Title: Uncharacterized protein (PF3D7_0924400) in Plasmodium falciparum

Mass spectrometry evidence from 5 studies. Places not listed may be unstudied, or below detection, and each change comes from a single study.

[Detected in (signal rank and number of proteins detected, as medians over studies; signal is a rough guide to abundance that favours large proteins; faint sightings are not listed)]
gametocytes	no. 1000 of 4300 (1 study)
cultured cells	no. 1800 of 3800 (2 studies, 1400 to 2100)
cultured cells (Plasmodium falciparum with Homo sapiens)	no. 1500 of 2500 (1 study)
asexual blood stage (Plasmodium falciparum with Homo sapiens)	no. 3500 of 5900 (1 study)

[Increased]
Plasmodium falciparum parasites in cultured human red blood cells, whole cell lysate | GID1 knockout vs wild type | 1.7× (n=5)
Plasmodium falciparum parasites in cultured human red blood cells, whole cell lysate | GID2 knockout vs wild type | 2× (n=5)

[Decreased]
Plasmodium falciparum gametocytes in cultured human red blood cells | GD1 knockout vs wild type, day 3 | 1.6× (n=5)
Plasmodium falciparum gametocytes in cultured human red blood cells | GD1 knockout vs wild type, day 5 | 2.2× (n=5)

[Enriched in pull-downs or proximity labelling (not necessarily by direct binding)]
streptavidin pull-downs from Plasmodium falciparum PfPhIL1-BirA-GFP blood-stage parasites vs streptavidin pull-downs from Plasmodium falciparum 3D7 blood-stage parasites | PhIL1-BirA-GFP with biotin vs wild-type 3D7 with biotin | 2.9× (n=2)